# 40S ribosomal protein S7 (ZEAMMB73_Zm00001d042323), Zea mays

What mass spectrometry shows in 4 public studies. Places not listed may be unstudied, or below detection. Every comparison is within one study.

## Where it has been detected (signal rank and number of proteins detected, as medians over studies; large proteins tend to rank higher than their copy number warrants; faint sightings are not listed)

- root (Zea mays with Herbaspirillum seropedicae): rank 310 of 1000 (1 study)
- root: rank 640 of 2200 (1 study)
- embryo: rank 880 of 1700 (1 study)
- leaf: rank 1000 of 1700 (1 study)

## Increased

- water stress vs well-watered [leaves of drought-tolerant popcorn inbred line L71 (Zea mays var. everta)]: 1.6x (n=3)